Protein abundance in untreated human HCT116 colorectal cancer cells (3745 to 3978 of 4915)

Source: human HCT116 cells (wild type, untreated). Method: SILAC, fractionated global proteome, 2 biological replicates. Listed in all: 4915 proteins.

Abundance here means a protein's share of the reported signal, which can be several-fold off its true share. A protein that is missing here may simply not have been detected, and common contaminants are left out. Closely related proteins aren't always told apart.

symbol	protein	abundance (ppm)
INPP1	Inositol polyphosphate 1-phosphatase	4.9
METTL2A/METTL2B	tRNA N(3)-cytidine methyltransferase METTL2A	4.8
SCARB1	Scavenger receptor class B member 1	4.8
MRPL55	Large ribosomal subunit protein mL55	4.8
PLEKHF2	Pleckstrin homology domain-containing family F member 2	4.8
WDR73	Integrator complex assembly factor WDR73	4.8
BCL7C	B-cell CLL/lymphoma 7 protein family member C	4.8
MORC2	ATPase MORC2	4.8
IAH1	Isoamyl acetate-hydrolyzing esterase 1 homolog	4.8
STX3	Syntaxin-3	4.8
VPS51	Vacuolar protein sorting-associated protein 51 homolog	4.8
DCTN3	Dynactin subunit 3	4.8
KAT8	Histone acetyltransferase KAT8	4.8
BICD2	Protein bicaudal D homolog 2	4.8
CASC3	Protein CASC3	4.8
MTERF1	Transcription termination factor 1, mitochondrial	4.8
SCAMP2	Secretory carrier-associated membrane protein 2	4.8
ATP2C1	Calcium-transporting ATPase type 2C member 1	4.7
FPGS	Folylpolyglutamate synthase, mitochondrial	4.7
NAGK	N-acetyl-D-glucosamine kinase	4.7
HLA-B	HLA class I histocompatibility antigen, B alpha chain	4.7
UNG	Uracil-DNA glycosylase	4.7
TDP2	Tyrosyl-DNA phosphodiesterase 2	4.7
SLC30A5	Proton-coupled zinc antiporter SLC30A5	4.7
LGALSL	Galectin-related protein	4.7
GTSE1	G2 and S phase-expressed protein 1	4.7
BOLA3	BolA-like protein 3	4.7
DFFB	DNA fragmentation factor subunit beta	4.7
CEP131	Centrosomal protein of 131 kDa	4.7
SRSF8	Serine/arginine-rich splicing factor 8	4.7
SNRNP27	U4/U6.U5 small nuclear ribonucleoprotein 27 kDa protein	4.7
GBA1	Lysosomal acid glucosylceramidase	4.7
EXD2	Exonuclease 3'-5' domain-containing protein 2	4.7
MRPL34	Large ribosomal subunit protein bL34m	4.7
BCL9L	B-cell CLL/lymphoma 9-like protein	4.7
QSOX2	Sulfhydryl oxidase 2	4.7
PLD3	5'-3' exonuclease PLD3	4.7
PURB	Transcriptional regulator protein Pur-beta	4.6
MRTFB	Myocardin-related transcription factor B	4.6
RCC1L	RCC1-like G exchanging factor-like protein	4.6
PIK3C2A	Phosphatidylinositol 4-phosphate 3-kinase C2 domain-containing subunit alpha	4.6
MAX	Protein max	4.6
XPO6	Exportin-6	4.6
IFRD2	Interferon-related developmental regulator 2	4.6
VMA21	Vacuolar ATPase assembly integral membrane protein VMA21	4.6
SMARCD1	SWI/SNF-related matrix-associated actin-dependent regulator of chromatin subfamily D member 1	4.6
SNX4	Sorting nexin-4	4.6
ANAPC2	Anaphase-promoting complex subunit 2	4.6
MTCH1	Mitochondrial carrier homolog 1	4.6
FAT3	Protocadherin Fat 3	4.6
CNOT11	CCR4-NOT transcription complex subunit 11	4.6
MEN1	Menin	4.6
IPO8	Importin-8	4.6
ZNF512	Zinc finger protein 512	4.6
HAUS6	HAUS augmin-like complex subunit 6	4.6
ANO6	Anoctamin-6	4.6
SLC35F6	Solute carrier family 35 member F6	4.5
GLE1	mRNA export factor GLE1	4.5
RAI14	Ankycorbin	4.5
ARID2	AT-rich interactive domain-containing protein 2	4.5
MARK3/MARK1	MAP/microtubule affinity-regulating kinase 3	4.5
CRYZL1	Quinone oxidoreductase-like protein 1	4.5
DGCR8	Microprocessor complex subunit DGCR8	4.5
HPF1	Histone PARylation factor 1	4.5
MCU	Calcium uniporter protein, mitochondrial	4.5
MICU2	Calcium uptake protein 2, mitochondrial	4.5
UBE2R2	Ubiquitin-conjugating enzyme E2 R2	4.5
PDLIM2	PDZ and LIM domain protein 2	4.5
BUD13	BUD13 homolog	4.5
MAP3K20	Mitogen-activated protein kinase kinase kinase 20	4.5
TK2	Thymidine kinase 2, mitochondrial	4.5
VPS18	Vacuolar protein sorting-associated protein 18 homolog	4.5
TGS1	Trimethylguanosine synthase	4.5
NOMO3/NOMO2	BOS complex subunit NOMO3	4.4
UBXN4	UBX domain-containing protein 4	4.4
TOR4A	Torsin-4A	4.4
ATG9A	Autophagy-related protein 9A	4.4
HMMR	Hyaluronan mediated motility receptor	4.4
ARL2BP	ADP-ribosylation factor-like protein 2-binding protein	4.4
RAB12	Ras-related protein Rab-12	4.4
POLR3B	DNA-directed RNA polymerase III subunit RPC2	4.4
RTTN	Rotatin	4.4
CTTNBP2NL	CTTNBP2 N-terminal-like protein	4.4
TAF4	Transcription initiation factor TFIID subunit 4	4.4
POLR3F	DNA-directed RNA polymerase III subunit RPC6	4.4
HMCES	Abasic site processing protein HMCES	4.4
SWAP70	Switch-associated protein 70	4.4
HPS6	BLOC-2 complex member HPS6	4.4
TAF9	Transcription initiation factor TFIID subunit 9	4.4
PLBD2	Putative phospholipase B-like 2	4.3
GTF2H1	General transcription factor IIH subunit 1	4.3
COPRS	Coordinator of PRMT5 and differentiation stimulator	4.3
NDE1/NDEL1	Nuclear distribution protein nudE homolog 1	4.3
TRIP4	Activating signal cointegrator 1	4.3
PREPL	Prolyl endopeptidase-like	4.3
RMND5A	E3 ubiquitin-protein transferase RMND5A	4.3
TTI2	TELO2-interacting protein 2	4.3
CCNL1	Cyclin-L1	4.3
RAD51C	DNA repair protein RAD51 homolog 3	4.3
MMACHC	Cyanocobalamin reductase / alkylcobalamin dealkylase	4.3
BCAR1	Breast cancer anti-estrogen resistance protein 1	4.3
STK10	Serine/threonine-protein kinase 10	4.3
DHX57	Putative ATP-dependent RNA helicase DHX57	4.3
TSPO	Translocator protein	4.3
MYD88	Myeloid differentiation primary response protein MyD88	4.3
GABARAP/GABARAPL1	Gamma-aminobutyric acid receptor-associated protein	4.3
FBXL18	F-box/LRR-repeat protein 18	4.2
SPEN	Msx2-interacting protein	4.2
TRIP11	Thyroid receptor-interacting protein 11	4.2
GSTT2B/GSTT2	Glutathione S-transferase theta-2B	4.2
ICMT	Protein-S-isoprenylcysteine O-methyltransferase	4.2
FMR1	Fragile X messenger ribonucleoprotein 1	4.2
DUSP11	RNA/RNP complex-1-interacting phosphatase	4.2
NFYC	Nuclear transcription factor Y subunit gamma	4.2
WDFY1	WD repeat and FYVE domain-containing protein 1	4.2
ZNF280C	Zinc finger protein 280C	4.2
MLF2	Myeloid leukemia factor 2	4.2
INTS13	Integrator complex subunit 13	4.2
FNDC3A	Fibronectin type-III domain-containing protein 3A	4.2
MKLN1	Muskelin	4.2
TSPYL1	Testis-specific Y-encoded-like protein 1	4.2
MAP3K4	Mitogen-activated protein kinase kinase kinase 4	4.2
CALB2	Calretinin	4.2
UQCC6	Ubiquinol-cytochrome c reductase complex assembly factor 6	4.2
NSMCE2	E3 SUMO-protein ligase NSE2	4.2
STAU2	Double-stranded RNA-binding protein Staufen homolog 2	4.1
TMEM263	Transmembrane protein 263	4.1
BUB1	Mitotic checkpoint serine/threonine-protein kinase BUB1	4.1
FIBP	Acidic fibroblast growth factor intracellular-binding protein	4.1
DNAJC5	DnaJ homolog subfamily C member 5	4.1
PDZD8	PDZ domain-containing protein 8	4.1
ZFP36L1	mRNA decay activator protein ZFP36L1	4.1
ANAPC16	Anaphase-promoting complex subunit 16	4.1
MED25	Mediator of RNA polymerase II transcription subunit 25	4.1
UFSP2	Ufm1-specific protease 2	4.1
ELP4	Elongator complex protein 4	4.1
SEL1L	Protein sel-1 homolog 1	4.1
BABAM2	BRISC and BRCA1-A complex member 2	4.1
HDHD3	Haloacid dehalogenase-like hydrolase domain-containing protein 3	4.1
UXT	Protein UXT	4.1
AMD1	S-adenosylmethionine decarboxylase proenzyme	4.1
ACBD6	Acyl-CoA-binding domain-containing protein 6	4.1
NMNAT1	Nicotinamide/nicotinic acid mononucleotide adenylyltransferase 1	4.1
CYBA	Cytochrome b-245 light chain	4.1
WLS	Protein wntless homolog	4.1
NHSL3	NHS-like protein 3	4.1
CGGBP1	CGG triplet repeat-binding protein 1	4.1
PKIB	cAMP-dependent protein kinase inhibitor beta	4.1
PRPF18	Pre-mRNA-splicing factor 18	4
HMGN5	High mobility group nucleosome-binding domain-containing protein 5	4
TVP23B/TVP23C	Golgi apparatus membrane protein TVP23 homolog B	4
EXOC8	Exocyst complex component 8	4
QRSL1	Glutamyl-tRNA(Gln) amidotransferase subunit A, mitochondrial	4
PSTPIP2	Proline-serine-threonine phosphatase-interacting protein 2	4
TPM1	Tropomyosin alpha-1 chain	4
NDUFB5	NADH dehydrogenase [ubiquinone] 1 beta subcomplex subunit 5, mitochondrial	4
ATF1	Cyclic AMP-dependent transcription factor ATF-1	4
MAEA	E3 ubiquitin-protein transferase MAEA	4
PNKP	Bifunctional polynucleotide phosphatase/kinase	4
RNASEH2A	Ribonuclease H2 subunit A	4
SMAD5	Mothers against decapentaplegic homolog 5	4
SCLY	Selenocysteine lyase	4
MIS18A	Protein Mis18-alpha	4
CCDC71L	Coiled-coil domain-containing protein 71L	4
GLA	Alpha-galactosidase A	4
USP47	Ubiquitin carboxyl-terminal hydrolase 47	4
SLC25A12	Electrogenic aspartate/glutamate antiporter SLC25A12, mitochondrial	4
POLR1F	DNA-directed RNA polymerase I subunit RPA43	4
NAA30	N-alpha-acetyltransferase 30	3.9
OSBPL10	Oxysterol-binding protein-related protein 10	3.9
ORC1	Origin recognition complex subunit 1	3.9
FLOT2	Flotillin-2	3.9
ZNF185	Zinc finger protein 185	3.9
ABRAXAS2	BRISC complex subunit Abraxas 2	3.9
GOLGB1	Golgin subfamily B member 1	3.9
CEP85	Centrosomal protein of 85 kDa	3.9
RIN1	Ras and Rab interactor 1	3.9
HOOK1	Protein Hook homolog 1	3.9
PTPRF	Receptor-type tyrosine-protein phosphatase F	3.9
SGPP1	Sphingosine-1-phosphate phosphatase 1	3.9
CCDC43	Coiled-coil domain-containing protein 43	3.9
FHOD1	FH1/FH2 domain-containing protein 1	3.9
TUBGCP4	Gamma-tubulin complex component 4	3.9
MED8	Mediator of RNA polymerase II transcription subunit 8	3.9
MGAT2	Alpha-1,6-mannosyl-glycoprotein 2-beta-N-acetylglucosaminyltransferase	3.9
INTS5	Integrator complex subunit 5	3.8
SELENOS	Selenoprotein S	3.8
STXBP1	Syntaxin-binding protein 1	3.8
HS1BP3	HCLS1-binding protein 3	3.8
PCDH11Y/PCDH11X	Protocadherin-11 Y-linked	3.8
MPC2	Mitochondrial pyruvate carrier 2	3.8
PRNP	Major prion protein	3.8
ZC3H8	Zinc finger CCCH domain-containing protein 8	3.8
STIM1	Stromal interaction molecule 1	3.8
FOXRED1	FAD-dependent oxidoreductase domain-containing protein 1	3.8
BAG5	BAG family molecular chaperone regulator 5	3.8
INTS8	Integrator complex subunit 8	3.8
TBC1D23	TBC1 domain family member 23	3.8
ADAM17	Disintegrin and metalloproteinase domain-containing protein 17	3.8
TACC2	Transforming acidic coiled-coil-containing protein 2	3.8
FAM83D	Protein FAM83D	3.8
EIF4ENIF1	Eukaryotic translation initiation factor 4E transporter	3.8
DHX8	ATP-dependent RNA helicase DHX8	3.8
SMARCA1	SWI/SNF-related matrix-associated actin-dependent regulator of chromatin subfamily A member 1	3.7
RBIS	Ribosomal biogenesis factor	3.7
DERPC	Decreased expression in renal and prostate cancer protein	3.7
MAGED1	Melanoma-associated antigen D1	3.7
COMMD3	COMM domain-containing protein 3	3.7
SMC6	Structural maintenance of chromosomes protein 6	3.7
BOLA1	BolA-like protein 1	3.7
VPS11	Vacuolar protein sorting-associated protein 11 homolog	3.7
YIPF6	Protein YIPF6	3.7
REPIN1	DNA-binding protein REPIN1	3.7
PISD	Phosphatidylserine decarboxylase proenzyme, mitochondrial	3.7
MYO5A	Unconventional myosin-Va	3.7
TSEN2	tRNA-splicing endonuclease subunit Sen2	3.6
VCAN	Versican core protein	3.6
CFAP36	Cilia- and flagella-associated protein 36	3.6
IMUP	Immortalization up-regulated protein	3.6
SLC5A6	Sodium-dependent multivitamin transporter	3.6
ALKBH1	Nucleic acid dioxygenase ALKBH1	3.6
ZNF687	Zinc finger protein 687	3.6
DBT	Lipoamide acyltransferase component of branched-chain alpha-keto acid dehydrogenase complex, mitochondrial	3.6
NDUFA11	NADH dehydrogenase [ubiquinone] 1 alpha subcomplex subunit 11	3.6
NPC1	NPC intracellular cholesterol transporter 1	3.6
INTS15	Integrator complex subunit 15	3.6
UNK	RING finger protein unkempt homolog	3.6
ECD	Protein ecdysoneless homolog	3.6
STAG1	Cohesin subunit SA-1	3.6
LYPLAL1	Lysophospholipase-like protein 1	3.6
NDUFAF1	Complex I intermediate-associated protein 30, mitochondrial	3.6
FHL3	Four and a half LIM domains protein 3	3.6
CAAP1	Caspase activity and apoptosis inhibitor 1	3.5
EAPP	E2F-associated phosphoprotein	3.5